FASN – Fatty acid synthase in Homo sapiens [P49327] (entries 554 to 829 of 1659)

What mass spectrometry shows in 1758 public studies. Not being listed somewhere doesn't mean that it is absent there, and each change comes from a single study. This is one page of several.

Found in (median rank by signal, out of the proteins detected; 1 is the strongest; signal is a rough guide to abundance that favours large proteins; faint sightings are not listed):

NCI-H1650 cells: rank 230 of 3300 (1 study)
cancer-associated fibroblasts: rank 330 of 6700 (2 studies, 72 to 590)
iPSC-derived cardiomyocytes: rank 280 of 4600 (8 studies, middle half 120 to 430)
A375R cells: rank 310 of 5600 (1 study)
skin-derived mast cells: rank 260 of 4100 (1 study)
lung microvascular endothelial cells: rank 280 of 4600 (1 study)
H460 cells: rank 280 of 4800 (2 studies, 190 to 370)
fibroblasts: rank 310 of 5700 (6 studies, 56 to 450)
Huh7 cells (Homo sapiens with Zika virus): rank 180 of 1800 (1 study)
iPSC-derived microglia: rank 330 of 6500 (3 studies, 36 to 630)
left atrium: rank 300 of 5300 (1 study)
ES-2 cells: rank 290 of 4800 (1 study)
esophageal epithelium: rank 210 of 2500 (1 study)
bone marrow mesenchymal progenitor cells: rank 250 of 3500 (1 study)
Huh7 cells (Homo sapiens with Dengue virus): rank 180 of 1800 (1 study)
BEAS-2B cells: rank 210 of 2500 (3 studies, 17 to 300)
primary hepatocytes: rank 300 of 4900 (3 studies, 200 to 380)
myoblasts: rank 220 of 2700 (2 studies, 140 to 310)
cerebellum: rank 260 of 3700 (5 studies, 35 to 440)
vertebral bone: rank 81 of 360 (1 study)
subplate: rank 120 of 830 (1 study)
colon mucosa: rank 270 of 3700 (4 studies, 200 to 290)
glioblastoma tumor: rank 240 of 3100 (1 study)
astrocytes (Homo sapiens with Severe acute respiratory syndrome coronavirus 2): rank 330 of 5600 (1 study)
femoral artery: rank 270 of 3600 (1 study)
hematopoietic stem cells: rank 260 of 3500 (1 study)
Merkel cell carcinoma xenograft tumor (Homo sapiens with Mus musculus): rank 460 of 11000 (1 study)
skin fibroblasts: rank 280 of 3900 (10 studies, middle half 150 to 430)
breast cell lines: rank 220 of 2300 (1 study)
WM989-A6-G3 cells: rank 76 of 280 (1 study)
MDA-MB-415 cells: rank 290 of 4000 (1 study)
astrocytes: rank 290 of 4000 (3 studies, 100 to 290)
skeletal muscle myotubes: rank 270 of 3400 (2 studies, 24 to 510)
air-liquid interface bronchial epithelial cultures (Homo sapiens with Rhinovirus C): rank 200 of 1900 (1 study)
right atrium: rank 340 of 5200 (2 studies, 240 to 430)
hippocampus: rank 300 of 4100 (4 studies, 170 to 560)
honeycomb cyst airway: rank 280 of 3500 (1 study)
CD34+ hematopoietic stem/progenitor cells: rank 390 of 7000 (1 study)
RH36 cells: rank 310 of 4300 (1 study)
SNU-387 cells: rank 390 of 6300 (2 studies, 120 to 660)
HSMM-C3 cells: rank 320 of 4100 (1 study)
astrocytes (Homo sapiens with Human immunodeficiency virus 1 with Severe acute respiratory syndrome coronavirus 2): rank 370 of 5600 (1 study)
glioblastoma: rank 290 of 3400 (8 studies, middle half 92 to 430)
alveoli: rank 190 of 1400 (1 study)
iPSC-derived dopaminergic neurons: rank 470 of 8800 (1 study)
small airway: rank 260 of 2600 (1 study)
testis: rank 390 of 5700 (1 study)
NCI-H660 cells: rank 500 of 9500 (1 study)
HFF-1 cells: rank 350 of 4700 (4 studies, 100 to 580)
adrenal medulla: rank 260 of 2400 (1 study)
brain endothelial cells: rank 480 of 8500 (1 study)
MDA-MB-435 cells: rank 230 of 2000 (1 study)
umbilical vein endothelial cells: rank 330 of 4100 (6 studies, 11 to 760)
myoblasts (Homo sapiens with Zika virus): rank 300 of 3300 (1 study)
NCI-H2030 cells: rank 400 of 5600 (2 studies, 380 to 420)
esophagus: rank 280 of 2800 (6 studies, 58 to 640)
EBC-1 cells: rank 380 of 5000 (2 studies, 350 to 410)
platelets: rank 300 of 3100 (7 studies, 180 to 1200)
1411H cells: rank 250 of 2100 (1 study)
lung alveoli: rank 220 of 1700 (1 study)
fibroblasts (Homo sapiens with Human betaherpesvirus 5): rank 460 of 6900 (1 study)
adrenal gland: rank 440 of 6300 (3 studies, 340 to 690)
cerebral cortex: rank 370 of 4600 (6 studies, 200 to 780)
OCI cells: rank 300 of 2900 (1 study)
patient-derived glioblastoma cells: rank 360 of 4100 (1 study)
kidney endothelial cells: rank 520 of 8500 (1 study)
IGROV1 cells: rank 410 of 5200 (1 study)
T-ALL cells: rank 390 of 4800 (2 studies, 320 to 470)
pancreatic ductal adenocarcinoma xenograft (Homo sapiens with Mus musculus): rank 300 of 2800 (1 study)
lung endothelial cells: rank 530 of 8500 (1 study)
diffuse intrinsic pontine glioma cells: rank 290 of 2600 (1 study)
dermal fibroblasts: rank 420 of 5300 (10 studies, middle half 190 to 1000)
spinal cord: rank 170 of 820 (1 study)
cardiac endothelial cells: rank 530 of 8400 (1 study)
OV231 cells: rank 490 of 7200 (1 study)
Purkinje cells: rank 340 of 3400 (1 study)
telencephalic organoids: rank 450 of 5900 (1 study)
BPH1 cells: rank 230 of 1600 (1 study)
cerebellar white matter: rank 180 of 890 (1 study)
cervix: rank 130 of 460 (1 study)
sweat: rank 180 of 920 (2 studies, 180 to 190)
MEG-01 cells: rank 520 of 7300 (2 studies, 170 to 860)
WI-38 cells: rank 300 of 2500 (1 study)
olfactory bulb: rank 340 of 3000 (2 studies, 230 to 450)
bone marrow leukemic blasts: rank 290 of 2200 (1 study)
pancreatic tumor epithelium: rank 350 of 3200 (1 study)
AGS cells: rank 450 of 5300 (3 studies, 190 to 640)
blood outgrowth endothelial cells: rank 570 of 8300 (1 study)
liver endothelial cells: rank 570 of 8400 (1 study)
CuFi-5 cells: rank 380 of 3700 (1 study)
HEL cells: rank 470 of 5500 (1 study)
iPSC-derived endothelial cells: rank 520 of 6700 (1 study)
maternal-fetal contact region: rank 220 of 1200 (1 study)
lung: rank 360 of 3100 (11 studies, middle half 130 to 640)
HCC1937 cells: rank 410 of 4100 (1 study)
blood: rank 300 of 2200 (2 studies, 280 to 320)
podocytes: rank 340 of 2700 (2 studies, 210 to 460)
striatum: rank 190 of 840 (1 study)
monocyte-derived dendritic cells: rank 300 of 2100 (1 study)
kidney tubulointerstitium: rank 550 of 6800 (1 study)
AMO-1 cells: rank 420 of 3900 (2 studies, 310 to 530)
Jurkat cells: rank 520 of 5900 (18 studies, middle half 220 to 960)
peripheral blood leukemia cells: rank 510 of 5600 (3 studies, 360 to 550)
hTERT-BJ-5ta fibroblasts: rank 330 of 2300 (1 study)
intervertebral disc (Homo sapiens with Mycobacterium tuberculosis): rank 250 of 1400 (1 study)
dorsal subventricular zone: rank 190 of 770 (1 study)
OVSAHO cells: rank 480 of 5000 (1 study)
AML cells: rank 520 of 5800 (4 studies, 15 to 1800)
LN-18 cells: rank 330 of 2300 (1 study)
proximal tubular epithelial cells: rank 550 of 6400 (1 study)
thoracic aorta: rank 580 of 6800 (1 study)
blastocyst: rank 530 of 5800 (1 study)
ventricular zone: rank 360 of 2600 (1 study)
microglia: rank 600 of 7200 (1 study)
transplanted colon organoids: rank 490 of 4700 (1 study)
semen: rank 250 of 1300 (2 studies, 150 to 360)
T cells: rank 440 of 3700 (7 studies, 13 to 1100)
peripheral blood AML blasts: rank 540 of 5500 (1 study)
WaGa cells (Homo sapiens with Merkel cell polyomavirus): rank 470 of 4200 (1 study)
induced regulatory T cells: rank 430 of 3500 (1 study)
pancreatic tumor: rank 520 of 5100 (4 studies, 370 to 720)
CD4+ CAR-T cells: rank 520 of 5100 (1 study)
H1944 cells: rank 380 of 2700 (1 study)
H441 cells: rank 630 of 7600 (3 studies, 140 to 670)
myospheres: rank 370 of 2500 (1 study)
CD4+ T cells: rank 530 of 5200 (4 studies, 93 to 1300)
coronary artery endothelial cells: rank 470 of 3900 (4 studies, 59 to 1300)
LGG275 astrocytoma cells: rank 540 of 5300 (1 study)
prostate: rank 380 of 2500 (3 studies, 32 to 460)
skull bone marrow: rank 500 of 4300 (1 study)
liver metastasis: rank 640 of 7000 (1 study)
menstrual blood-derived mesenchymal stem cells: rank 270 of 1300 (1 study)
induced hepatocytes: rank 580 of 5900 (1 study)
meningioma: rank 300 of 1600 (2 studies, 240 to 360)
H1975 cells: rank 420 of 3000 (1 study)
iPSC-derived skeletal muscle cells: rank 260 of 1200 (1 study)
cerebral thrombus: rank 180 of 530 (1 study)
stem cell-derived islets: rank 540 of 4700 (1 study)
brain: rank 520 of 4500 (4 studies, 120 to 580)
PANC-1 and stellate cell co-culture: rank 370 of 2200 (1 study)
prefrontal cortex: rank 320 of 1600 (3 studies, 190 to 510)
lens: rank 240 of 880 (2 studies, 200 to 270)
testicular peritubular cells: rank 400 of 2600 (2 studies, 330 to 480)
lung adenocarcinoma cells: rank 610 of 5600 (3 studies, 50 to 900)
bone marrow stromal cells: rank 430 of 2800 (2 studies, 280 to 580)
MUTZ-3 cells: rank 530 of 4200 (1 study)
medulla oblongata: rank 440 of 2900 (1 study)
oral squamous cell carcinoma tissue: rank 340 of 1700 (1 study)
peritoneum: rank 150 of 320 (1 study)
pancreatic islets: rank 570 of 4700 (3 studies, 520 to 640)
craniopharyngioma: rank 500 of 3600 (1 study)
aortic smooth muscle cells: rank 610 of 5300 (1 study)
HMy2.C1R cells: rank 740 of 7700 (1 study)
colon goblet cells: rank 700 of 6800 (1 study)
CD34+ bone marrow cells: rank 540 of 4100 (1 study)
ileum: rank 510 of 3500 (1 study)
paraganglioma: rank 500 of 3500 (1 study)
motor cortex: rank 470 of 3000 (1 study)
QH cells: rank 510 of 3500 (1 study)
parietal cortex: rank 530 of 3700 (1 study)
adipose-derived stem cells: rank 490 of 3100 (1 study)
tumor interstitial fluid: rank 330 of 1400 (2 studies, 180 to 470)
NCI-H23 cells: rank 660 of 5400 (2 studies, 410 to 900)
frontal lobe: rank 480 of 3000 (1 study)
endometrial organoids: rank 290 of 1100 (1 study)
stratum corneum: rank 540 of 3500 (1 study)
double-positive cells: rank 690 of 5800 (1 study)
peripheral nerve: rank 190 of 450 (1 study)
upper respiratory tract swabs (Homo sapiens with Severe acute respiratory syndrome coronavirus 2): rank 320 of 1200 (1 study)
cardiac microtissue: rank 530 of 3300 (1 study)
brainstem: rank 580 of 4000 (1 study)
teratoma: rank 540 of 3400 (1 study)
SUP-T1 cells: rank 480 of 2700 (2 studies, 54 to 910)
temporal lobe: rank 570 of 3800 (1 study)
high-grade glioma: rank 550 of 3500 (2 studies, 170 to 930)
kidney cortex: rank 520 of 3100 (3 studies, 280 to 920)
occipital cortex: rank 580 of 3800 (1 study)
frontal cortex: rank 550 of 3500 (6 studies, 71 to 750)
thrombus: rank 390 of 1800 (2 studies, 270 to 510)
PEO1 cells: rank 740 of 6300 (1 study)
HSC-6 cells: rank 540 of 3200 (1 study)
endothelial colony forming cells: rank 860 of 8300 (1 study)
placental villi (Homo sapiens with Zika virus): rank 540 of 3200 (1 study)
cytotrophoblast progenitor cells: rank 520 of 2900 (1 study)
hCMEC/D3 cells: rank 710 of 5500 (2 studies, 150 to 1300)
cerebellar cortex: rank 330 of 1100 (2 studies, 230 to 430)
bile: rank 440 of 2000 (2 studies, 390 to 490)
pelvis bone marrow: rank 720 of 5500 (1 study)
dorsolateral prefrontal cortex: rank 520 of 2800 (1 study)
iris: rank 520 of 2800 (1 study)
HMC3 cells: rank 890 of 8100 (2 studies, 77 to 1700)
macrophages: rank 600 of 3600 (2 studies, 480 to 720)
AML blasts: rank 760 of 5800 (2 studies, 750 to 760)
nasal secretions: rank 370 of 1400 (1 study)
dentate gyrus: rank 700 of 4900 (1 study)
pancreas: rank 690 of 4500 (5 studies, 640 to 1200)
cortical plate: rank 520 of 2600 (1 study)
distal colon: rank 400 of 1600 (1 study)
naive B cells: rank 590 of 3300 (2 studies, 340 to 830)
lateral ganglionic eminence: rank 290 of 770 (1 study)
PeTa cells: rank 620 of 3700 (1 study)
placental villi: rank 590 of 3200 (1 study)
saliva: rank 290 of 790 (3 studies, 160 to 380)
iPSC-derived midbrain dopaminergic neurons: rank 860 of 6800 (2 studies, 300 to 1400)
iPSC-derived macrophages: rank 710 of 4500 (4 studies, 200 to 1700)
uterine fluid: rank 520 of 2400 (1 study)
temporal cortex: rank 740 of 4800 (2 studies, 620 to 850)
retina: rank 680 of 4100 (2 studies, 350 to 1000)
HK-2 cells: rank 750 of 4600 (2 studies, 640 to 860)
differentiated neurons: rank 620 of 3200 (1 study)
sputum: rank 520 of 2200 (2 studies, 320 to 720)
myotubes: rank 560 of 2500 (3 studies, 140 to 860)
KURAMOCHI cells: rank 800 of 5100 (1 study)
intestine: rank 580 of 2600 (1 study)
monocyte-derived macrophages: rank 720 of 3900 (10 studies, middle half 220 to 810)
pelvis: rank 860 of 5400 (1 study)
colon submucosa/wall: rank 640 of 3000 (1 study)
hair shaft: rank 250 of 440 (2 studies, 220 to 280)
gastric tumor tissue: rank 460 of 1500 (1 study)
substantia nigra: rank 670 of 3200 (4 studies, 180 to 1100)
articular chondrocytes: rank 750 of 4000 (2 studies, 85 to 1400)
placenta: rank 540 of 2100 (2 studies, 88 to 1000)
amygdala: rank 500 of 1700 (1 study)
gingiva: rank 460 of 1400 (1 study)
medial ganglionic eminence: rank 330 of 760 (1 study)
skeletal muscle organoids: rank 370 of 920 (1 study)
anus: rank 620 of 2600 (1 study)
kidney tubules: rank 860 of 5000 (1 study)
neurons: rank 920 of 5800 (1 study)
bone marrow mesenchymal stromal cells: rank 850 of 4800 (2 studies, 350 to 1300)
peripheral blood leukocytes: rank 780 of 4100 (1 study)
colorectal adenoma: rank 890 of 5200 (2 studies, 570 to 1200)
gingival epithelial cells: rank 420 of 1100 (1 study)
thymus: rank 690 of 3100 (1 study)
differentiated SH-SY5Y cells: rank 460 of 1300 (1 study)
exocrine pancreas parenchyma: rank 620 of 2500 (1 study)
choroid plexus organoids: rank 1000 of 6300 (1 study)
HMEC-1 cells: rank 720 of 3300 (1 study)
trigeminal ganglion: rank 600 of 2300 (1 study)
urine: rank 380 of 900 (5 studies, 99 to 1300)
vertebra: rank 960 of 5700 (1 study)
colon: rank 830 of 4300 (9 studies, middle half 220 to 990)
sensorimotor cortex: rank 740 of 3200 (1 study)
middle temporal gyrus: rank 740 of 3200 (1 study)
peripheral blood mononuclear cells: rank 1000 of 5900 (5 studies, 140 to 1700)
bone marrow plasma cells: rank 920 of 4900 (2 studies, 260 to 1600)
proximal colon: rank 510 of 1600 (1 study)
white matter: rank 580 of 2000 (6 studies, 77 to 630)
gingival crevicular fluid (Homo sapiens with microbial community): rank 650 of 2500 (1 study)
endometrium: rank 840 of 4000 (1 study)
infrarenal aorta: rank 640 of 2300 (1 study)
kidney organoids: rank 830 of 3800 (2 studies, 560 to 1100)
red blood cells: rank 380 of 800 (4 studies, 290 to 540)
sural nerve: rank 420 of 920 (1 study)
cartilage chondrocytes: rank 760 of 3100 (1 study)
fibroblastic foci: rank 620 of 2000 (2 studies, 480 to 750)
HCT-15 cells: rank 1100 of 5900 (2 studies, 230 to 1900)
skull: rank 910 of 4200 (2 studies, 730 to 1100)
SaOS-2 cells: rank 1000 of 5400 (2 studies, 11 to 2100)
vertebra bone marrow: rank 1000 of 5400 (1 study)
oral squamous cell carcinoma: rank 990 of 4600 (1 study)
rectal cancer: rank 930 of 4000 (1 study)
germinal vesicle oocytes: rank 1200 of 6000 (1 study)
saliva (microbial community with Homo sapiens): rank 510 of 1100 (1 study)
skin dermal-epidermal junction: rank 470 of 920 (1 study)
bile duct: rank 1100 of 4600 (1 study)
bone marrow reticulocytes: rank 650 of 1700 (1 study)
monocytes (Homo sapiens with Zika virus): rank 840 of 2800 (1 study)
urinary bladder: rank 1100 of 4600 (1 study)
intrahepatic cholangiocarcinoma cell lines: rank 820 of 2700 (1 study)
pancreatic tumor stroma: rank 700 of 1900 (1 study)
CD8+ T cell clones: rank 860 of 2800 (1 study)
melanoma tumor: rank 850 of 2700 (1 study)
right ventricle myocardium: rank 840 of 2600 (1 study)
feces: rank 400 of 610 (1 study)
memory T cells: rank 1200 of 5500 (1 study)